Title: Sus scrofa GATM (Glycine amidinotransferase, mitochondrial) [P50441]

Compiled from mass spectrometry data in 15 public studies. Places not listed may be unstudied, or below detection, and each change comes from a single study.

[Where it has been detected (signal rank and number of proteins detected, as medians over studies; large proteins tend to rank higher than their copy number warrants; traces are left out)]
- kidney	no. 4 of 3300 (1 study)
- pancreas	no. 70 of 6500 (2 studies, 15 to 130)
- glomerulus	no. 78 of 1400 (1 study)
- liver	no. 190 of 1500 (1 study)
- liver	no. 720 of 3700 (2 studies, 76 to 1400)
- artery	no. 1200 of 2100 (1 study)
- anterior pituitary cells	no. 2900 of 6400 (1 study)
- endometrium	no. 2800 of 5100 (1 study)
- lung	no. 2800 of 4600 (1 study)
- cerebral cortex	no. 3200 of 4600 (1 study)
- lung	no. 4100 of 6100 (1 study)

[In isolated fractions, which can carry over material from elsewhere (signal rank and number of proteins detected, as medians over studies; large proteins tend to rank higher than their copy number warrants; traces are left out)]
- kidney, cytosol	no. 22 of 1600 (1 study)
- liver, microsomes	no. 81 of 1600 (1 study)
- liver, cytosol	no. 170 of 1300 (1 study)
- liver, microsomes	no. 420 of 1800 (1 study)